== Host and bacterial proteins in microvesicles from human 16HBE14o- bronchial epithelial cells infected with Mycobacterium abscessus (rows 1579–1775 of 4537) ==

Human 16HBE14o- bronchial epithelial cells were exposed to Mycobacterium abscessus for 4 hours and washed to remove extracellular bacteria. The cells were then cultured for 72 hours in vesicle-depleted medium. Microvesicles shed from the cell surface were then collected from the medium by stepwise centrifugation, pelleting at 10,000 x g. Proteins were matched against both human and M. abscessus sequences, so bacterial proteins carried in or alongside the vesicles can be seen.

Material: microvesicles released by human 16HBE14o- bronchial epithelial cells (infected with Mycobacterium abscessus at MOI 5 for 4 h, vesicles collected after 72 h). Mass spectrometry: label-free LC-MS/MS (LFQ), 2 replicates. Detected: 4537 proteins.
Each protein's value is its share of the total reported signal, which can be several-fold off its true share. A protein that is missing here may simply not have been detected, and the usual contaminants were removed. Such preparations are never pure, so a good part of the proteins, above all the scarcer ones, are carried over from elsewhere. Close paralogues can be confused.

1579. RRAS2, Ras-related protein R-Ras2 [P62070] from Homo sapiens | 94 ppm
1580. MAB_4738c, Amidohydrolase [B1MM21] from Mycobacteroides abscessus | 94 ppm
1581. MAB_4484, Probable aldehyde dehydrogenase [B1MK46] from Mycobacteroides abscessus | 94 ppm
1582. STXBP3, Syntaxin-binding protein 3 [O00186] from Homo sapiens | 94 ppm
1583. MAB_2115, Probable inositol monophosphatase CysQ [B1MPE5] from Mycobacteroides abscessus | 94 ppm
1584. SLC2A3/SLC2A14, Solute carrier family 2, facilitated glucose transporter member 3 [P11169] from Homo sapiens | 94 ppm
1585. MAB_2724c, VWFA domain-containing protein [B1MC32] from Mycobacteroides abscessus | 94 ppm
1586. LGALS3BP, Galectin-3-binding protein [Q08380] from Homo sapiens | 94 ppm
1587. EPPK1, Epiplakin [P58107] from Homo sapiens | 93 ppm
1588. MAB_3603c, Probable phosphomannomutase [B1MF72] from Mycobacteroides abscessus | 93 ppm
1589. MAB_1596, PASTA domain-containing protein [B1MMW9] from Mycobacteroides abscessus | 93 ppm, found in 1 of 2
1590. RABGGTA, Geranylgeranyl transferase type-2 subunit alpha [Q92696] from Homo sapiens | 93 ppm
1591. CNN2, Calponin-2 [Q99439] from Homo sapiens | 93 ppm
1592. AHSA1, Activator of 90 kDa heat shock protein ATPase homolog 1 [O95433] from Homo sapiens | 93 ppm
1593. MAB_1914c, Probable adenylate cyclase [B1MNU6] from Mycobacteroides abscessus | 93 ppm
1594. SLC25A1, Tricarboxylate transport protein, mitochondrial [P53007] from Homo sapiens | 93 ppm
1595. RDH11, Retinol dehydrogenase 11 [Q8TC12] from Homo sapiens | 93 ppm
1596. MAB_2181c, amidase [B1MAJ1] from Mycobacteroides abscessus | 93 ppm
1597. MAB_4119, Carboxymuconolactone decarboxylase-like domain-containing protein [B1MIH1] from Mycobacteroides abscessus | 93 ppm
1598. RBM14, RNA-binding protein 14 [Q96PK6] from Homo sapiens | 93 ppm
1599. SF3B1, Splicing factor 3B subunit 1 [O75533] from Homo sapiens | 93 ppm
1600. coaBC, Coenzyme A biosynthesis bifunctional protein CoaBC [B1MCC9] from Mycobacteroides abscessus | 93 ppm
1601. MAB_1630c, EfeO-type cupredoxin-like domain-containing protein [B1MN03] from Mycobacteroides abscessus | 93 ppm
1602. GARS1, Glycine--tRNA ligase [P41250] from Homo sapiens | 93 ppm
1603. B4DLN1, Mitochondrial dicarboxylate carrier from Homo sapiens | 93 ppm
1604. LONP1, Lon protease homolog, mitochondrial [P36776] from Homo sapiens | 93 ppm
1605. PRKCI, Protein kinase C iota type [P41743] from Homo sapiens | 93 ppm
1606. MAB_0621c, Probable dehydrogenase/dehydratase (MaoC family) [B1MH35] from Mycobacteroides abscessus | 93 ppm
1607. SF3B3, Splicing factor 3B subunit 3 [Q15393] from Homo sapiens | 93 ppm
1608. P4HA1, Prolyl 4-hydroxylase subunit alpha-1 [P13674] from Homo sapiens | 93 ppm
1609. trpB, Tryptophan synthase beta chain [B1MBV3] from Mycobacteroides abscessus | 92 ppm
1610. CD40, Tumor necrosis factor receptor superfamily member 5 [P25942] from Homo sapiens | 92 ppm
1611. EIF3G, Eukaryotic translation initiation factor 3 subunit G [O75821] from Homo sapiens | 92 ppm
1612. TOMM22, Mitochondrial import receptor subunit TOM22 homolog [Q9NS69] from Homo sapiens | 92 ppm
1613. APEX1, DNA repair nuclease/redox regulator APEX1 [P27695] from Homo sapiens | 92 ppm
1614. TSN, Translin [Q15631] from Homo sapiens | 92 ppm
1615. ESYT1, Extended synaptotagmin-1 [Q9BSJ8] from Homo sapiens | 92 ppm
1616. VAMP3, Vesicle-associated membrane protein 3 [Q15836] from Homo sapiens | 92 ppm
1617. MAB_3641, Sulfurtransferase [B1MFA9] from Mycobacteroides abscessus | 92 ppm
1618. TMCO1, Calcium load-activated calcium channel [Q9UM00] from Homo sapiens | 92 ppm
1619. ACACA, Acetyl-CoA carboxylase 1 [Q13085] from Homo sapiens | 92 ppm
1620. LAP3, Cytosol aminopeptidase [P28838] from Homo sapiens | 92 ppm
1621. PIP4K2C, Phosphatidylinositol 5-phosphate 4-kinase type-2 gamma [Q8TBX8] from Homo sapiens | 92 ppm
1622. PCYOX1, Prenylcysteine oxidase 1 [Q9UHG3] from Homo sapiens | 92 ppm
1623. SSRP1, FACT complex subunit SSRP1 [Q08945] from Homo sapiens | 92 ppm
1624. POLR2H, DNA-directed RNA polymerases I, II, and III subunit RPABC3 [P52434] from Homo sapiens | 92 ppm
1625. CNP, 2',3'-cyclic-nucleotide 3'-phosphodiesterase [P09543] from Homo sapiens | 92 ppm
1626. MAB_1922, Haemophore haem-binding domain-containing protein [B1MNV4] from Mycobacteroides abscessus | 92 ppm
1627. MAB_2744c, MIP18 family-like domain-containing protein [B1MC52] from Mycobacteroides abscessus | 92 ppm
1628. MAB_2626c, ABC transporter/extracellular ligand-binding receptor [B1MBT5] from Mycobacteroides abscessus | 92 ppm
1629. GPD2, Glycerol-3-phosphate dehydrogenase, mitochondrial [P43304] from Homo sapiens | 91 ppm
1630. MAB_3665, Uncharacterized protein [B1MFZ4] from Mycobacteroides abscessus | 91 ppm
1631. MAB_0687, Adenylosuccinate lyase [B1MHW2] from Mycobacteroides abscessus | 91 ppm
1632. MAB_3098, Probable transmembrane carbonic anhydrase [B1MD54] from Mycobacteroides abscessus | 91 ppm
1633. WDR77, Methylosome protein WDR77 [Q9BQA1] from Homo sapiens | 91 ppm
1634. alaS, Alanine--tRNA ligase [B1MCF9] from Mycobacteroides abscessus | 91 ppm
1635. KIF11, Kinesin-like protein KIF11 [P52732] from Homo sapiens | 91 ppm
1636. ackA, Acetate kinase [B1MIS7] from Mycobacteroides abscessus | 91 ppm
1637. NHERF1, Na(+)/H(+) exchange regulatory cofactor NHE-RF1 [O14745] from Homo sapiens | 91 ppm
1638. leuS, Leucine--tRNA ligase [B1MMK6] from Mycobacteroides abscessus | 91 ppm
1639. SUGT1, Protein SGT1 homolog [Q9Y2Z0] from Homo sapiens | 91 ppm
1640. HMGCS1, Hydroxymethylglutaryl-CoA synthase, cytoplasmic [Q01581] from Homo sapiens | 91 ppm
1641. RAB13, Ras-related protein Rab-13 [P51153] from Homo sapiens | 91 ppm
1642. MAB_4833c, Uncharacterized protein [B1MMB6] from Mycobacteroides abscessus | 91 ppm
1643. EIF3K, Eukaryotic translation initiation factor 3 subunit K [Q9UBQ5] from Homo sapiens | 90 ppm
1644. MAB_3248c, OsmC family protein [B1MDK5] from Mycobacteroides abscessus | 90 ppm
1645. EFTUD2, 116 kDa U5 small nuclear ribonucleoprotein component [Q15029] from Homo sapiens | 90 ppm
1646. map, Methionine aminopeptidase [B1MDC0] from Mycobacteroides abscessus | 90 ppm
1647. PDAP1, 28 kDa heat- and acid-stable phosphoprotein [Q13442] from Homo sapiens | 90 ppm
1648. MAB_2942, AB hydrolase-1 domain-containing protein [B1MCP9] from Mycobacteroides abscessus | 90 ppm
1649. PARP1, Poly [ADP-ribose] polymerase 1 [P09874] from Homo sapiens | 90 ppm
1650. MAB_3272c, Probable cutinase Cut1 [B1MDM9] from Mycobacteroides abscessus | 90 ppm
1651. MAB_1879c, Malonyl CoA-acyl carrier protein transacylase [B1MNR1] from Mycobacteroides abscessus | 90 ppm
1652. ADRM1, Proteasomal ubiquitin receptor ADRM1 [Q16186] from Homo sapiens | 90 ppm
1653. MAB_3219, Acid stress chaperone HdeA [B1MDH4] from Mycobacteroides abscessus | 90 ppm
1654. ribBA, Riboflavin biosynthesis protein RibBA [B1MCA4] from Mycobacteroides abscessus | 90 ppm
1655. MAB_1206, SnoaL-like domain-containing protein [B1MKK2] from Mycobacteroides abscessus | 90 ppm
1656. ALDH18A1, Delta-1-pyrroline-5-carboxylate synthase [P54886] from Homo sapiens | 90 ppm
1657. OPA1, Dynamin-like GTPase OPA1, mitochondrial [O60313] from Homo sapiens | 89 ppm
1658. HMGB2, High mobility group protein B2 [P26583] from Homo sapiens | 89 ppm
1659. MTAP, S-methyl-5'-thioadenosine phosphorylase [Q13126] from Homo sapiens | 89 ppm
1660. ELP1, Elongator complex protein 1 [O95163] from Homo sapiens | 89 ppm
1661. MAB_3957, Superoxide dismutase [B1MHF0] from Mycobacteroides abscessus | 89 ppm
1662. ychF, Ribosome-binding ATPase YchF [B1MKR2] from Mycobacteroides abscessus | 89 ppm
1663. ADAM9, Disintegrin and metalloproteinase domain-containing protein 9 [Q13443] from Homo sapiens | 89 ppm
1664. KTN1, Kinectin [Q86UP2] from Homo sapiens | 89 ppm
1665. MAB_1676, Isoprenyl transferase [B1MN49] from Mycobacteroides abscessus | 89 ppm
1666. ZYX, Zyxin [Q15942] from Homo sapiens | 89 ppm
1667. KIF5B, Kinesin-1 heavy chain [P33176] from Homo sapiens | 89 ppm
1668. IL18, Interleukin-18 [Q14116] from Homo sapiens | 89 ppm
1669. MAB_1577c, DUF1542 domain-containing protein [B1MMV0] from Mycobacteroides abscessus | 88 ppm
1670. MAB_4949c, Probable chromosome partitioning protein ParB [B1MN91] from Mycobacteroides abscessus | 88 ppm
1671. GALNT2, Polypeptide N-acetylgalactosaminyltransferase 2 [Q10471] from Homo sapiens | 88 ppm
1672. MAB_0192c, Probable oxidoreductase [B1MEM8] from Mycobacteroides abscessus | 88 ppm
1673. IPO5, Importin-5 [O00410] from Homo sapiens | 88 ppm
1674. MAB_4395, Aminoglycoside 2'-N-acetyltransferase [B1MJV9] from Mycobacteroides abscessus | 88 ppm
1675. OAT, Ornithine aminotransferase, mitochondrial [P04181] from Homo sapiens | 88 ppm
1676. PLSCR1, Phospholipid scramblase 1 [O15162] from Homo sapiens | 88 ppm
1677. MAB_4394, Carboxyltransferase domain-containing protein [B1MJV8] from Mycobacteroides abscessus | 88 ppm
1678. MAB_2418, Phenylacetic acid degradation-related protein [B1MB78] from Mycobacteroides abscessus | 88 ppm
1679. MAB_1179c, Uncharacterized protein [B1MKH5] from Mycobacteroides abscessus | 88 ppm
1680. SF3A1, Splicing factor 3A subunit 1 [Q15459] from Homo sapiens | 88 ppm
1681. MAB_0062, Pyridine nucleotide-disulphide oxidoreductase family [B1ME98] from Mycobacteroides abscessus | 88 ppm
1682. MAB_3133c, nitric oxide dioxygenase [B1MD89] from Mycobacteroides abscessus | 88 ppm
1683. LETM1, Mitochondrial proton/calcium exchanger protein [O95202] from Homo sapiens | 88 ppm
1684. MAB_0877c, SRPBCC family protein [B1MJ15] from Mycobacteroides abscessus | 88 ppm
1685. TMED4, Transmembrane emp24 domain-containing protein 4 [Q7Z7H5] from Homo sapiens | 88 ppm
1686. MAB_2120c, Polyketide synthase MbtC [B1MPF0] from Mycobacteroides abscessus | 87 ppm
1687. HNRNPUL1, Heterogeneous nuclear ribonucleoprotein U-like protein 1 [Q9BUJ2] from Homo sapiens | 87 ppm
1688. ETHE1, Persulfide dioxygenase ETHE1, mitochondrial [O95571] from Homo sapiens | 87 ppm
1689. MAB_4099c, Probable non-ribosomal peptide synthetase [B1MIF1] from Mycobacteroides abscessus | 87 ppm
1690. SKP1, S-phase kinase-associated protein 1 [P63208] from Homo sapiens | 87 ppm
1691. MAB_2203, Pyridoxamine 5'-phosphate oxidase N-terminal domain-containing protein [B1MAL3] from Mycobacteroides abscessus | 87 ppm
1692. RRBP1, Ribosome-binding protein 1 [Q9P2E9] from Homo sapiens | 87 ppm
1693. CAPG, Macrophage-capping protein [P40121] from Homo sapiens | 87 ppm
1694. COPE, Coatomer subunit epsilon [O14579] from Homo sapiens | 87 ppm
1695. MAB_1641, Propionate 3-nitronate monooxygenase [B1MN14] from Mycobacteroides abscessus | 87 ppm
1696. COLGALT1, Procollagen galactosyltransferase 1 [Q8NBJ5] from Homo sapiens | 87 ppm
1697. RANBP2, E3 SUMO-protein ligase RanBP2 [P49792] from Homo sapiens | 87 ppm
1698. MAB_0523, Hypoxanthine phosphoribosyltransferase [B1MGT8] from Mycobacteroides abscessus | 87 ppm
1699. SF1, Splicing factor 1 [Q15637] from Homo sapiens | 87 ppm
1700. AKR1B1, Aldo-keto reductase family 1 member B1 [P15121] from Homo sapiens | 87 ppm
1701. SNX1, Sorting nexin-1 [Q13596] from Homo sapiens | 86 ppm
1702. DENR, Density-regulated protein [O43583] from Homo sapiens | 86 ppm
1703. MAB_1984, Probable 1-acylglycerol-3-phosphate O-acyltransferase [B1MP15] from Mycobacteroides abscessus | 86 ppm
1704. EDF1, Endothelial differentiation-related factor 1 [O60869] from Homo sapiens | 86 ppm
1705. CDC37, Hsp90 co-chaperone Cdc37 [Q16543] from Homo sapiens | 86 ppm
1706. FUBP3, Far upstream element-binding protein 3 [Q96I24] from Homo sapiens | 86 ppm
1707. PRMT5, Protein arginine N-methyltransferase 5 [O14744] from Homo sapiens | 86 ppm
1708. CRABP2, Cellular retinoic acid-binding protein 2 [P29373] from Homo sapiens | 86 ppm
1709. BST2, Bone marrow stromal antigen 2 [Q10589] from Homo sapiens | 86 ppm
1710. MAB_2994, Trk system potassium uptake protein CeoB [B1MCV1] from Mycobacteroides abscessus | 86 ppm
1711. PLXNB2, Plexin-B2 [O15031] from Homo sapiens | 86 ppm
1712. YBX3, Y-box-binding protein 3 [P16989] from Homo sapiens | 86 ppm
1713. ACTR1A, Alpha-centractin [P61163] from Homo sapiens | 86 ppm
1714. MAB_0091, Ferredoxin-dependent glutamate synthase [B1MEC7] from Mycobacteroides abscessus | 86 ppm
1715. MAB_0107c, 4-hydroxy-4-methyl-2-oxoglutarate aldolase [B1MEE3] from Mycobacteroides abscessus | 86 ppm
1716. CTBP1, C-terminal-binding protein 1 [Q13363] from Homo sapiens | 86 ppm
1717. TXNRD1, Thioredoxin reductase 1, cytoplasmic [Q16881] from Homo sapiens | 86 ppm
1718. ETFA, Electron transfer flavoprotein subunit alpha, mitochondrial [P13804] from Homo sapiens | 86 ppm
1719. ATP6V1G1, V-type proton ATPase subunit G 1 [O75348] from Homo sapiens | 86 ppm
1720. PSIP1, PC4 and SFRS1-interacting protein [O75475] from Homo sapiens | 86 ppm
1721. VAMP8, Vesicle-associated membrane protein 8 [Q9BV40] from Homo sapiens | 86 ppm
1722. MAB_3281, Enoyl-CoA hydratase/isomerase [B1MDN8] from Mycobacteroides abscessus | 85 ppm
1723. ETF1, Eukaryotic peptide chain release factor subunit 1 [P62495] from Homo sapiens | 85 ppm
1724. MAB_4496c, Luciferase-like monooxygenase [B1MK58] from Mycobacteroides abscessus | 85 ppm
1725. MAB_2973c, Methyltransferase [B1MCT0] from Mycobacteroides abscessus | 85 ppm
1726. MAB_3947, Possible oxidoreductase [B1MHE0] from Mycobacteroides abscessus | 85 ppm
1727. ITPR3, Inositol 1,4,5-trisphosphate-gated calcium channel ITPR3 [Q14573] from Homo sapiens | 85 ppm
1728. MAB_3081, Short-chain dehydrogenase/reductase [B1MD38] from Mycobacteroides abscessus | 85 ppm
1729. MAB_4599c, Mce family protein [B1ML23] from Mycobacteroides abscessus | 85 ppm
1730. GCLM, Glutamate--cysteine ligase regulatory subunit [P48507] from Homo sapiens | 85 ppm
1731. GIPC1, PDZ domain-containing protein GIPC1 [O14908] from Homo sapiens | 85 ppm
1732. ARHGDIB, Rho GDP-dissociation inhibitor 2 [P52566] from Homo sapiens | 85 ppm
1733. thyA, Thymidylate synthase [B1MD47] from Mycobacteroides abscessus | 85 ppm
1734. AP1B1, AP-1 complex subunit beta-1 [Q10567] from Homo sapiens | 85 ppm
1735. SNRPG/SNRPGP15, Small nuclear ribonucleoprotein G [P62308] from Homo sapiens | 85 ppm
1736. IPO7, Importin-7 [O95373] from Homo sapiens | 85 ppm
1737. TMPO, Lamina-associated polypeptide 2, isoform alpha [P42166] from Homo sapiens | 85 ppm
1738. MAB_2878c, Solute-binding protein family 5 domain-containing protein [B1MCI6] from Mycobacteroides abscessus | 85 ppm
1739. AP2A1, AP-2 complex subunit alpha-1 [O95782] from Homo sapiens | 85 ppm
1740. MAB_3928c, Probable polyprenyl-diphosphate synthase GrcC1 [B1MHC1] from Mycobacteroides abscessus | 85 ppm
1741. CSDE1, Cold shock domain-containing protein E1 [O75534] from Homo sapiens | 85 ppm
1742. MAB_1302, HhH-GPD domain-containing protein [B1MLG3] from Mycobacteroides abscessus | 85 ppm
1743. SDHA, Succinate dehydrogenase [ubiquinone] flavoprotein subunit, mitochondrial [P31040] from Homo sapiens | 85 ppm
1744. MAB_2671, Deazaflavin-dependent nitroreductase family protein [B1MBY0] from Mycobacteroides abscessus | 85 ppm
1745. MAB_2102, Probable peptidase [B1MPD2] from Mycobacteroides abscessus | 84 ppm
1746. MAB_2389, Possible fumarate reductase/succinate dehydrogenase [B1MB49] from Mycobacteroides abscessus | 84 ppm
1747. MAB_2126, L-lactate 2-monooxygenase [B1MPF6] from Mycobacteroides abscessus | 84 ppm
1748. MAB_4163c, Probable fatty-acid-CoA ligase FadD [B1MIL5] from Mycobacteroides abscessus | 84 ppm
1749. MAB_2192, Probable dipeptidase PepE [B1MAK2] from Mycobacteroides abscessus | 84 ppm
1750. PTPN11, Tyrosine-protein phosphatase non-receptor type 11 [Q06124] from Homo sapiens | 84 ppm
1751. MAB_2419c, PknH-like extracellular domain-containing protein [B1MB79] from Mycobacteroides abscessus | 84 ppm
1752. MAB_2207, dolichyl-phosphate beta-D-mannosyltransferase [B1MAL7] from Mycobacteroides abscessus | 84 ppm
1753. LYZ, Lysozyme C [P61626] from Homo sapiens | 84 ppm, found in 1 of 2
1754. PUM1, Pumilio homolog 1 [Q14671] from Homo sapiens | 84 ppm
1755. CDKN2A, Cyclin-dependent kinase inhibitor 2A [P42771] from Homo sapiens | 84 ppm
1756. PAK2, Serine/threonine-protein kinase PAK 2 [Q13177] from Homo sapiens | 84 ppm
1757. MAB_4338c, Dimethyladenosine transferase [B1MJQ3] from Mycobacteroides abscessus | 84 ppm
1758. disA, DNA integrity scanning protein DisA [B1MGX6] from Mycobacteroides abscessus | 84 ppm
1759. MAB_0151c, Septum formation-related domain-containing protein [B1MEI7] from Mycobacteroides abscessus | 84 ppm
1760. MAB_3632, Uncharacterized protein [B1MFA0] from Mycobacteroides abscessus | 84 ppm
1761. SAR1B, Small COPII coat GTPase SAR1B [Q9Y6B6] from Homo sapiens | 84 ppm
1762. NIBAN2, Protein Niban 2 [Q96TA1] from Homo sapiens | 83 ppm
1763. TOP1, DNA topoisomerase 1 [P11387] from Homo sapiens | 83 ppm
1764. SNX3, Sorting nexin-3 [O60493] from Homo sapiens | 83 ppm
1765. CMTM6, CKLF-like MARVEL transmembrane domain-containing protein 6 [Q9NX76] from Homo sapiens | 83 ppm
1766. FKBP11, Peptidyl-prolyl cis-trans isomerase FKBP11 [Q9NYL4] from Homo sapiens | 83 ppm
1767. MAB_0625, Acetaldehyde dehydrogenase 1 [B1MH39] from Mycobacteroides abscessus | 83 ppm
1768. ILF2, Interleukin enhancer-binding factor 2 [Q12905] from Homo sapiens | 83 ppm
1769. PLOD2, Procollagen-lysine,2-oxoglutarate 5-dioxygenase 2 [O00469] from Homo sapiens | 83 ppm
1770. UBE2N, Ubiquitin-conjugating enzyme E2 N [P61088] from Homo sapiens | 83 ppm
1771. MAB_0164, Probable short chain dehydrogenase/reductase [B1MEK0] from Mycobacteroides abscessus | 83 ppm
1772. SCYL1, N-terminal kinase-like protein [Q96KG9] from Homo sapiens | 83 ppm
1773. rlmN, Probable dual-specificity RNA methyltransferase RlmN [B1MDD1] from Mycobacteroides abscessus | 83 ppm
1774. gpsA, Glycerol-3-phosphate dehydrogenase [NAD(P)+] [B1MHA8] from Mycobacteroides abscessus | 83 ppm
1775. DDT/DDTL, D-dopachrome decarboxylase [P30046] from Homo sapiens | 83 ppm